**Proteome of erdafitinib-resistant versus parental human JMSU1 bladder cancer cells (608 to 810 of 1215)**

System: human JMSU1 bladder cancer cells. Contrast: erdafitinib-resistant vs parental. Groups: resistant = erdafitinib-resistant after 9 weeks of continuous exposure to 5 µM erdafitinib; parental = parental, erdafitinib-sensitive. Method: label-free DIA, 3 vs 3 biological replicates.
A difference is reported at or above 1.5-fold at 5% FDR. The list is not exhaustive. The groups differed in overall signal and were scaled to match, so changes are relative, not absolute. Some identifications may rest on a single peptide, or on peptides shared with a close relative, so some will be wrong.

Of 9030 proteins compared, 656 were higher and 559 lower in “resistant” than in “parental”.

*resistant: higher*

| gene | name | fold | q |
| --- | --- | --- | --- |
| DSTN | Destrin | 1.9-fold | 0.003 |
| MBLAC1 | Metallo-beta-lactamase domain-containing protein 1 | 1.9-fold | 0.003 |
| ARHGAP24 | Rho GTPase-activating protein 24 | 1.9-fold | 0.02 |
| ERVMER34-1 | Endogenous retroviral envelope protein HEMO | 1.9-fold | 0.03 |
| TCEAL2 | Transcription elongation factor A protein-like 2 | 1.9-fold | 0.01 |
| SAMHD1 | Deoxynucleoside triphosphate triphosphohydrolase SAMHD1 | 1.9-fold | 0.0009 |
| CTIF | CBP80/20-dependent translation initiation factor | 1.9-fold | 0.008 |
| DTD2 | D-aminoacyl-tRNA deacylase 2 | 1.9-fold | 0.007 |
| ITGB1BP1 | Integrin beta-1-binding protein 1 | 1.9-fold | 0.05 |
| MFSD1 | Lysosomal dipeptide transporter MFSD1 | 1.9-fold | 0.006 |
| ZNF185 | Zinc finger protein 185 | 1.9-fold | 0.0006 |
| PMAIP1 | Phorbol-12-myristate-13-acetate-induced protein 1 | 1.9-fold | 0.04 |
| SMAGP | Small cell adhesion glycoprotein | 1.9-fold | 0.005 |
| CDA | Cytidine deaminase | 1.9-fold | 0.009 |
| ATP5F1D | ATP synthase F(1) complex subunit delta, mitochondrial | 1.9-fold | 0.04 |
| NAB1 | NGFI-A-binding protein 1 | 1.9-fold | 0.01 |
| KXD1 | KxDL motif-containing protein 1 | 1.9-fold | 0.04 |
| CRELD1 | Protein disulfide isomerase CRELD1 | 1.9-fold | 0.01 |
| ITPRIP | Inositol 1,4,5-trisphosphate receptor-interacting protein | 1.9-fold | 0.01 |
| PABIR1 | PPP2R1A-PPP2R2A-interacting phosphatase regulator 1 | 1.9-fold | 0.02 |
| MTIF3 | Translation initiation factor IF-3, mitochondrial | 1.9-fold | 0.03 |
| ASS1 | Argininosuccinate synthase | 1.9-fold | 0.007 |
| NACC2 | Nucleus accumbens-associated protein 2 | 1.9-fold | 0.02 |
| RGS14 | Regulator of G-protein signaling 14 | 1.9-fold | 0.04 |
| TRAF3 | TNF receptor-associated factor 3 | 1.9-fold | 0.002 |
| NOCT | Nocturnin | 1.9-fold | 0.01 |
| PLEKHG2 | Pleckstrin homology domain-containing family G member 2 | 1.9-fold | 0.03 |
| CD74 | HLA class II histocompatibility antigen gamma chain | 1.9-fold | 0.009 |
| MAOA | Amine oxidase [flavin-containing] A | 1.9-fold | 0.04 |
| URGCP | Up-regulator of cell proliferation | 1.9-fold | 0.002 |
| PREX1 | Phosphatidylinositol 3,4,5-trisphosphate-dependent Rac exchanger 1 protein | 1.9-fold | 0.0008 |
| DEF8 | Differentially expressed in FDCP 8 homolog | 1.9-fold | 0.02 |
| TNFAIP3 | Tumor necrosis factor alpha-induced protein 3 | 1.9-fold | 0.0007 |
| PLEK2 | Pleckstrin-2 | 1.9-fold | 0.009 |
| SLC25A28 | Mitoferrin-2 | 1.9-fold | 0.03 |
| IRF7 | Interferon regulatory factor 7 | 1.9-fold | 0.001 |
| BTBD10 | BTB/POZ domain-containing protein 10 | 1.9-fold | 0.02 |
| ABHD5 | 1-acylglycerol-3-phosphate O-acyltransferase ABHD5 | 1.9-fold | 0.003 |
| C19orf47 | Uncharacterized protein C19orf47 | 1.9-fold | 0.006 |
| GPAT3 | Glycerol-3-phosphate acyltransferase 3 | 1.9-fold | 0.003 |
| C5orf34 | Uncharacterized protein C5orf34 | 1.9-fold | 0.02 |
| GALNT6 | Polypeptide N-acetylgalactosaminyltransferase 6 | 1.9-fold | 0.002 |
| SEC14L2 | SEC14-like protein 2 | 1.8-fold | 0.001 |
| POGLUT2 | Protein O-glucosyltransferase 2 | 1.8-fold | 0.002 |
| FST | Follistatin | 1.8-fold | 0.02 |
| POMP | Proteasome maturation protein | 1.8-fold | 0.008 |
| BCAP29 | B-cell receptor-associated protein 29 | 1.8-fold | 0.008 |
| DSE | Dermatan-sulfate epimerase | 1.8-fold | 0.003 |
| CRBN | Protein cereblon | 1.8-fold | 0.01 |
| COA6 | Cytochrome c oxidase assembly factor 6 homolog | 1.8-fold | 0.04 |
| CTSL | Procathepsin L | 1.8-fold | 0.003 |
| FBXW11 | F-box/WD repeat-containing protein 11 | 1.8-fold | 0.004 |
| SELENOS | Selenoprotein S | 1.8-fold | 0.007 |
| SNAPC2 | snRNA-activating protein complex subunit 2 | 1.8-fold | 0.01 |
| GABARAPL2 | Gamma-aminobutyric acid receptor-associated protein-like 2 | 1.8-fold | 0.006 |
| LIN28B | Protein lin-28 homolog B | 1.8-fold | 0.01 |
| BUB1 | Mitotic checkpoint serine/threonine-protein kinase BUB1 | 1.8-fold | 0.002 |
| HAPSTR1 | HUWE1-associated protein modifying stress responses 1 | 1.8-fold | 0.01 |
| EFNB2 | Ephrin-B2 | 1.8-fold | 0.02 |
| TAP1 | Antigen peptide transporter 1 | 1.8-fold | 0.02 |
| ARL10 | ADP-ribosylation factor-like protein 10 | 1.8-fold | 0.003 |
| NR2F2 | COUP transcription factor 2 | 1.8-fold | 0.004 |
| ABLIM3 | Actin-binding LIM protein 3 | 1.8-fold | 0.02 |
| PUS3 | tRNA pseudouridine(38/39) synthase | 1.8-fold | 0.01 |
| PLK1 | Serine/threonine-protein kinase PLK1 | 1.8-fold | 0.001 |
| POLR3F | DNA-directed RNA polymerase III subunit RPC6 | 1.8-fold | 0.006 |
| GPANK1 | G patch domain and ankyrin repeat-containing protein 1 | 1.8-fold | 0.01 |
| NICOL1 | NELL2-interacting cell ontogeny regulator 1 | 1.8-fold | 0.01 |
| TGFBI | Transforming growth factor-beta-induced protein ig-h3 | 1.8-fold | 0.01 |
| PLD6 | Mitochondrial cardiolipin hydrolase | 1.8-fold | 0.04 |
| ZNF407 | Zinc finger protein 407 | 1.8-fold | 0.02 |
| CAV1 | Caveolin-1 | 1.8-fold | 0.006 |
| IFIH1 | Interferon-induced helicase C domain-containing protein 1 | 1.8-fold | 0.005 |
| PLSCR1 | Phospholipid scramblase 1 | 1.8-fold | 0.02 |
| VPS13C | Intermembrane lipid transfer protein VPS13C | 1.8-fold | 0.002 |
| NCKAP5L | Nck-associated protein 5-like | 1.8-fold | 0.0006 |
| CIB1 | Calcium and integrin-binding protein 1 | 1.8-fold | 0.01 |
| CTNNAL1 | Alpha-catulin | 1.8-fold | 0.0006 |
| CA13 | Carbonic anhydrase 13 | 1.8-fold | 0.006 |
| MOCOS | Molybdenum cofactor sulfurase | 1.8-fold | 0.003 |
| AZI2 | 5-azacytidine-induced protein 2 | 1.8-fold | 0.03 |
| AK4 | Adenylate kinase 4, mitochondrial | 1.8-fold | 0.002 |
| RAB27A | Ras-related protein Rab-27A | 1.8-fold | 0.001 |
| PRELID1 | PRELI domain-containing protein 1, mitochondrial | 1.8-fold | 0.02 |
| ALDH6A1 | Methylmalonate-semialdehyde/malonate-semialdehyde dehydrogenase [acylating], mitochondrial | 1.8-fold | 0.001 |
| SFXN3 | Sideroflexin-3 | 1.8-fold | 0.003 |
| NIPAL3 | NIPA-like protein 3 | 1.8-fold | 0.02 |
| ST6GALNAC4 | Alpha-N-acetyl-neuraminyl-2,3-beta-galactosyl-1,3-N-acetyl-galactosaminide alpha-2,6-sialyltransferase | 1.8-fold | 0.04 |
| HSPA6 | Heat shock 70 kDa protein 6 | 1.8-fold | 0.02 |
| WWTR1 | WW domain-containing transcription regulator protein 1 | 1.8-fold | 0.009 |
| TSC22D4 | TSC22 domain family protein 4 | 1.8-fold | 0.01 |
| HELZ2 | 3'-5' exoribonuclease HELZ2 | 1.8-fold | 0.0007 |
| NKAPD1 | Uncharacterized protein NKAPD1 | 1.8-fold | 0.01 |
| VPS4B | Vacuolar protein sorting-associated protein 4B | 1.8-fold | 0.02 |
| AKAP11 | A-kinase anchor protein 11 | 1.8-fold | 0.02 |
| CDCA4 | Cell division cycle-associated protein 4 | 1.8-fold | 0.006 |
| TMEM205 | Transmembrane protein 205 | 1.8-fold | 0.03 |
| MMADHC | Cobalamin trafficking protein CblD | 1.8-fold | 0.01 |
| NFIL3 | Nuclear factor interleukin-3-regulated protein | 1.8-fold | 0.01 |
| BAIAP2L1 | BAR/IMD domain-containing adapter protein 2-like 1 | 1.8-fold | 0.001 |
| UBL5 | Ubiquitin-like protein 5 | 1.8-fold | 0.03 |

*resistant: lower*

| gene name | name | fold | q |
| --- | --- | --- | --- |
| DERPC | Decreased expression in renal and prostate cancer protein | 1.8-fold | 0.001 |
| MAST2 | Microtubule-associated serine/threonine-protein kinase 2 | 1.8-fold | 0.002 |
| MPPE1 | Metallophosphoesterase 1 | 1.8-fold | 0.02 |
| UTRN | Utrophin | 1.8-fold | 0.0007 |
| SF3B4 | Splicing factor 3B subunit 4 | 1.8-fold | 0.03 |
| ITM2C | Integral membrane protein 2C | 1.8-fold | 0.004 |
| UNC93B1 | Protein unc-93 homolog B1 | 1.8-fold | 0.03 |
| CLCN6 | H(+)/Cl(-) exchange transporter 6 | 1.8-fold | 0.002 |
| DPY30 | Protein dpy-30 homolog | 1.8-fold | 0.05 |
| EPCAM | Epithelial cell adhesion molecule | 1.8-fold | 0.03 |
| NDST2 | Bifunctional heparan sulfate N-deacetylase/N-sulfotransferase 2 | 1.8-fold | 0.001 |
| TENM3 | Teneurin-3 | 1.8-fold | 0.0006 |
| ERG28 | Ergosterol biosynthetic protein 28 homolog | 1.8-fold | 0.02 |
| ADAM10 | Disintegrin and metalloproteinase domain-containing protein 10 | 1.8-fold | 0.0006 |
| HFE | Hereditary hemochromatosis protein | 1.8-fold | 0.02 |
| FMN2 | Formin-2 | 1.8-fold | 0.002 |
| IMPA2 | Inositol monophosphatase 2 | 1.8-fold | 0.02 |
| ATL2 | Atlastin-2 | 1.8-fold | 0.004 |
| TPBG | Trophoblast glycoprotein | 1.8-fold | 0.02 |
| WHR1 | Winged helix repair factor 1 | 1.8-fold | 0.007 |
| TPST1 | Protein-tyrosine sulfotransferase 1 | 1.8-fold | 0.008 |
| HSD17B7 | 3-keto-steroid reductase/17-beta-hydroxysteroid dehydrogenase 7 | 1.8-fold | 0.003 |
| NECTIN2 | Nectin-2 | 1.8-fold | 0.01 |
| HOOK2 | Protein Hook homolog 2 | 1.8-fold | 0.001 |
| PSAP | Prosaposin | 1.8-fold | 0.003 |
| MAP3K20 | Mitogen-activated protein kinase kinase kinase 20 | 1.8-fold | 0.001 |
| SPARC | SPARC | 1.8-fold | 0.004 |
| APOE | Apolipoprotein E | 1.8-fold | 0.04 |
| MTCL1 | Microtubule cross-linking factor 1 | 1.8-fold | 0.001 |
| LMO7 | LIM domain only protein 7 | 1.8-fold | 0.0007 |
| IRS2 | Insulin receptor substrate 2 | 1.8-fold | 0.001 |
| TIMM17B | Mitochondrial import inner membrane translocase subunit Tim17-B | 1.8-fold | 0.03 |
| MAPDA | N6-Methyl-AMP deaminase | 1.8-fold | 0.003 |
| ENOSF1 | Mitochondrial enolase superfamily member 1 | 1.8-fold | 0.001 |
| TP53 | Cellular tumor antigen p53 | 1.8-fold | 0.009 |
| ACBD7 | Acyl-CoA-binding domain-containing protein 7 | 1.8-fold | 0.01 |
| EZR | Ezrin | 1.8-fold | 0.02 |
| AHDC1 | Transcription factor Gibbin | 1.8-fold | 0.001 |
| PIR | Pirin | 1.8-fold | 0.002 |
| TMEM127 | Transmembrane protein 127 | 1.8-fold | 0.02 |
| H1-10 | Histone H1.10 | 1.8-fold | 0.004 |
| FGFR1 | Fibroblast growth factor receptor 1 | 1.8-fold | 0.0009 |
| WFS1 | Wolframin | 1.8-fold | 0.005 |
| SERPINH1 | Serpin H1 | 1.8-fold | 0.006 |
| PLD2 | Phospholipase D2 | 1.8-fold | 0.01 |
| DNAJC6 | Auxilin | 1.7-fold | 0.001 |
| APP | Amyloid-beta precursor protein | 1.7-fold | 0.003 |
| NTPCR | Cancer-related nucleoside-triphosphatase | 1.7-fold | 0.02 |
| ATG10 | Ubiquitin-like-conjugating enzyme ATG10 | 1.7-fold | 0.03 |
| BTBD8 | BTB/POZ domain-containing protein 8 | 1.7-fold | 0.01 |
| TCEA3 | Transcription elongation factor A protein 3 | 1.7-fold | 0.005 |
| CASZ1 | Zinc finger protein castor homolog 1 | 1.7-fold | 0.0007 |
| PNPLA2 | Patatin-like phospholipase domain-containing protein 2 | 1.7-fold | 0.004 |
| MSLN | Mesothelin | 1.7-fold | 0.002 |
| GATA2 | Endothelial transcription factor GATA-2 | 1.7-fold | 0.03 |
| ARHGEF35 | Rho guanine nucleotide exchange factor 35 | 1.7-fold | 0.05 |
| PDIA6 | Protein disulfide-isomerase A6 | 1.7-fold | 0.02 |
| MRPL51 | Large ribosomal subunit protein mL51 | 1.7-fold | 0.03 |
| SPC25 | Kinetochore protein Spc25 | 1.7-fold | 0.002 |
| COL13A1 | Collagen alpha-1(XIII) chain | 1.7-fold | 0.009 |
| NAV1 | Neuron navigator 1 | 1.7-fold | 0.003 |
| TWSG1 | Twisted gastrulation protein homolog 1 | 1.7-fold | 0.01 |
| TNK1 | Non-receptor tyrosine-protein kinase TNK1 | 1.7-fold | 0.02 |
| MYO1C | Unconventional myosin-Ic | 1.7-fold | 0.003 |
| TGIF1 | Homeobox protein TGIF1 | 1.7-fold | 0.008 |
| SEMA4C | Semaphorin-4C | 1.7-fold | 0.003 |
| VANGL1 | Vang-like protein 1 | 1.7-fold | 0.01 |
| SETD6 | N-lysine methyltransferase SETD6 | 1.7-fold | 0.009 |
| APLP2 | Amyloid beta precursor like protein 2 | 1.7-fold | 0.02 |
| VKORC1L1 | Vitamin K epoxide reductase complex subunit 1-like protein 1 | 1.7-fold | 0.008 |
| STON1 | Stonin-1 | 1.7-fold | 0.007 |
| ANKRD33B | Ankyrin repeat domain-containing protein 33B | 1.7-fold | 0.02 |
| MAGED1 | Melanoma-associated antigen D1 | 1.7-fold | 0.04 |
| PSRC1 | Proline/serine-rich coiled-coil protein 1 | 1.7-fold | 0.002 |
| EEIG2 | EEIG family member 2 | 1.7-fold | 0.01 |
| GALM | Galactose mutarotase | 1.7-fold | 0.007 |
| SGMS1 | Phosphatidylcholine:ceramide cholinephosphotransferase 1 | 1.7-fold | 0.002 |
| PLEKHA6 | Pleckstrin homology domain-containing family A member 6 | 1.7-fold | 0.002 |
| SEPTIN6 | Septin-6 | 1.7-fold | 0.02 |
| RPN2 | Dolichyl-diphosphooligosaccharide--protein glycosyltransferase subunit 2 | 1.7-fold | 0.006 |
| TBC1D2 | TBC1 domain family member 2A | 1.7-fold | 0.003 |
| TMEM14C | Transmembrane protein 14C | 1.7-fold | 0.008 |
| RNF213 | E3 ubiquitin-protein ligase RNF213 | 1.7-fold | 0.0007 |
| STK11 | Serine/threonine-protein kinase STK11 | 1.7-fold | 0.008 |
| NUAK2 | NUAK family SNF1-like kinase 2 | 1.7-fold | 0.04 |
| KLF5 | Krueppel-like factor 5 | 1.7-fold | 0.007 |
| FAM234A | Protein FAM234A | 1.7-fold | 0.003 |
| CKB | Creatine kinase B-type | 1.7-fold | 0.002 |
| DNAJC10 | DnaJ homolog subfamily C member 10 | 1.7-fold | 0.001 |
| FKBP7 | Peptidyl-prolyl cis-trans isomerase FKBP7 | 1.7-fold | 0.01 |
| ZDHHC12 | Palmitoyltransferase ZDHHC12 | 1.7-fold | 0.007 |
| CD320 | CD320 antigen | 1.7-fold | 0.03 |
| PEX14 | Peroxisomal membrane protein PEX14 | 1.7-fold | 0.002 |
| CNTNAP1 | Contactin-associated protein 1 | 1.7-fold | 0.002 |
| HDAC5 | Histone deacetylase 5 | 1.7-fold | 0.003 |
| NHSL3 | NHS-like protein 3 | 1.7-fold | 0.002 |
| PIK3CD | Phosphatidylinositol 4,5-bisphosphate 3-kinase catalytic subunit delta isoform | 1.7-fold | 0.003 |
| ZNF362 | Zinc finger protein 362 | 1.7-fold | 0.02 |
| XYLT2 | Xylosyltransferase 2 | 1.7-fold | 0.006 |
| GALNT13 | Polypeptide N-acetylgalactosaminyltransferase 13 | 1.7-fold | 0.006 |
| ERI3 | ERI1 exoribonuclease 3 | 1.6-fold | 0.02 |
| E2F6 | Transcription factor E2F6 | 1.6-fold | 0.03 |